LRP11 (Low-density lipoprotein receptor-related protein 11) in Homo sapiens

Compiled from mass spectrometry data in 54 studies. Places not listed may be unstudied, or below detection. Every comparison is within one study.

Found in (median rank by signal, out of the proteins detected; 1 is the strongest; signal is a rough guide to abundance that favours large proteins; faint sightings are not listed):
- cerebrospinal fluid [no. 620 of 1100 (8 studies, middle half 500 to 750)]
- aqueous humor [no. 830 of 1500 (2 studies, 600 to 1100)]
- COR-L24 cells [no. 2100 of 8500 (1 study)]
- TT cells [no. 2600 of 8100 (1 study)]
- stem cell-derived islets [no. 2700 of 4700 (1 study)]
- HEK293 Flp-In cells [no. 4600 of 8400 (1 study)]
- pancreatic islets [no. 4200 of 6900 (1 study)]
- colorectal tumor [no. 5000 of 10000 (1 study)]
- A549 cells [no. 4400 of 7500 (1 study)]
- prefrontal cortex [no. 4800 of 8500 (1 study)]
- Merkel cell carcinoma xenograft tumor (Homo sapiens with Mus musculus) [no. 5600 of 11000 (1 study)]
- A549-hACE2 cells [no. 4600 of 6700 (1 study)]
- PANC-1 cells [no. 5200 of 8600 (1 study)]
- HEK293T cells [no. 4900 of 7500 (2 studies, 4400 to 5400)]
- T-REx-293 cells [no. 5400 of 8900 (1 study)]
- A549-hACE2 cells (Homo sapiens with Severe acute respiratory syndrome coronavirus 2) [no. 4700 of 6700 (1 study)]
- SU.86.86 cells [no. 5100 of 7900 (1 study)]
- iPSC-derived dopaminergic neurons [no. 5400 of 8800 (1 study)]
- 22Rv1 cells [no. 5100 of 7300 (1 study)]
- NCI-H2030 cells [no. 5500 of 7900 (1 study)]
- Huh7 cells [no. 7100 of 11000 (1 study)]

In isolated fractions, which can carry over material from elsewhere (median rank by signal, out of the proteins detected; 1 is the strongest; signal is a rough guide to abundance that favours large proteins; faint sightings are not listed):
- HEK293T cells, extracellular vesicles [no. 440 of 2500 (1 study)]
- PANC-1 cells, culture medium [no. 300 of 1200 (1 study)]
- nasal epithelial cells, mucus [no. 870 of 4000 (1 study)]
- BxPC-3 cells, culture medium [no. 760 of 2600 (1 study)]

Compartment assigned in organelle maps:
- lysosome [iNeurons]

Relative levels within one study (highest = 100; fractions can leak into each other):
- bone cancer cell lines 100, upper aerodigestive tract cancer cell lines 79, soft tissue cancer cell lines 69, pancreas cancer cell lines 61, down to haematopoietic and lymphoid cancer cell lines 13
- SK-BR-3 cells 100, BT-549 cells 85, MCF7 cells 78, HCC1569 cells 75, down to HCC1937 cells 51
- COR-L24 cells 100, TT cells 72, SU.86.86 cells 13, KYSE-270 cells 6
- CAL-33 cells 100, HEK293T cells 39, Jurkat cells 34, SK-N-AS cells 20
- fractions of HEK293T cells: REEP5-positive ER membrane vesicles 100, microsomes 32, whole 17
- fractions of HEK293T cells: SEC61b-positive ER membrane vesicles 100, microsomes 45, whole 16

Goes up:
- human Huh7 hepatoma cells | 10 mM FAC vs untreated | 3.7× (n=4)
- human Huh7 hepatoma cells | 1 mM FAC with copper vs untreated | 1.7× (n=4)
- human Huh7 hepatoma cells | 10 mM FAC with copper vs untreated | 3.7× (n=4)
- H9 human embryonic stem cells differentiating into induced neurons by NGN2 induction | day 8 vs day 0 of neuronal differentiation | 1.3× (n=2)
- H9 human embryonic stem cells differentiating into induced neurons by NGN2 induction | day 10 vs day 0 of neuronal differentiation | 1.5× (n=2)
- H9 human embryonic stem cells differentiating into induced neurons by NGN2 induction | day 12 vs day 0 of neuronal differentiation | 1.5× (n=2)
- human LX-2 hepatic stellate cell line lysates | TGF-β1 vs untreated | 2.2× (n=6)
- human MCF7 breast cancer cells | STARD7 shRNA knockdown vs control shRNA | 3× (n=3)
- human MCF7 breast cancer cells | tamoxifen-resistant (TAMR) cells with 4-hydroxytamoxifen vs parental cells in normal medium | 1.5× (n=3)
- human SU-DHL-6 diffuse large B cell lymphoma cells | EZH2 inhibitor vs DMSO | 2.8× (n=4)
- human SU-DHL-6 diffuse large B cell lymphoma cells | DOT1L inhibitor plus EZH2 inhibitor vs DMSO | 3× (n=4)

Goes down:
- cultured human cells | covalent PIN1 inhibitor CL41 vs DMSO | 1.7× (n=2)
- human HEK293 cells | COX6B1 knockout vs wild type | quantified only in Wild type (n=3)
- human HEK293 wild-type cells | hypoxia (1% O2, 1 week) vs normoxia (21% O2) | quantified only in Normoxia (n=3)
- human HEK cells with inducible His-tagged AFG3L2 | doxycycline-induced AFG3L2 E408Q vs uninduced (DMSO) | 1.6× (n=5)
- NP-40-insoluble fraction of human IMR90 lung fibroblasts | replicative senescent vs proliferative, both ATP-supplemented | 1.8× (n=4)
- total lysate of human IMR90 lung fibroblasts | replicative senescent vs proliferative | 1.6× (n=4)
- proliferative early-passage human IMR90 lung fibroblasts | Inflachromene (5 days) vs untreated | 3.1× (n=3)
- proliferative early-passage human IMR90 lung fibroblasts | DMAG-17 (3 days) vs untreated | 2.3× (n=3)
- proliferative early-passage human IMR90 lung fibroblasts | serum starvation (0.01% FBS, 1 day) vs complete medium | 2.4× (n=3)
- human IMR90 lung fibroblasts | replicative senescence vs proliferative cells | 1.6× (n=4)
- human induced pluripotent stem cells 201B7 vs human dermal fibroblasts HDF1388 in culture | iPSC 201B7 vs parental dermal fibroblasts | 7.8× (n=3)
- human MD55A3 melanoma cells | IFNγ (250 U/ml, 48 h) vs untreated | quantified only in Untreated (n=2)
- serum-free culture medium of human MDA-MB-231 breast cancer cells | palbociclib (7 days) vs DMSO | 3.4× (n=3)
- conditioned medium of human MIA PaCa-2 cells | MMP15 siRNA vs control siRNA | 1.5× (n=3)
- human NCI-H1944 lung adenocarcinoma cells | IFN-γ (24 h) vs no IFN-γ, both with negative control siRNA | 1.4× (n=3)
- human NCI-H1944 lung adenocarcinoma cells | IFN-γ (24 h) vs no IFN-γ, both with PTP4A1 siRNA | 1.5× (n=3)
- human PaTu-8902 pancreatic cancer cells | 500 nM brequinar (7 days) vs DMSO | 1.3× (n=3)
- human PaTu-8902 pancreatic cancer cells | 5 uM brequinar (7 days) vs DMSO | 2.2× (n=3)
- human SH-SY5Y neuroblastoma cells | differentiation for 10 days vs undifferentiated, wild type | 2.3× (n=3)
- human WI-38 fibroblast cells | aging vs control | 2.1×

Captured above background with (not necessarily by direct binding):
- anti-FLAG pull-downs from human HaCaT keratinocytes expressing FLAG-tagged dengue virus envelope protein | wild-type envelope pull-down vs control pull-down | quantified only in HaCaT WT E (n=3)
- anti-FLAG pull-downs from human HaCaT keratinocytes expressing FLAG-tagged dengue virus envelope protein | E273T envelope pull-down vs control pull-down | quantified only in HaCaT E273T (n=3)
- anti-FLAG pull-downs from human Huh7 cells expressing FLAG-tagged dengue virus envelope protein | wild-type envelope pull-down vs control pull-down | quantified only in Huh7 WT E (n=3)
- anti-FLAG pull-downs from human Huh7 cells expressing FLAG-tagged dengue virus envelope protein | E273T envelope pull-down vs control pull-down | quantified only in Huh7 E273T (n=3)
- streptavidin pull-downs of newly synthesized extracellular matrix proteins from human NCI-H358 lung carcinoma cells grown in decellularized rat lung scaffolds | Ac4GalNAz-labelled pull-down vs vehicle (DMSO) pull-down | quantified only in scaffold Ac4GalNAz (n=3)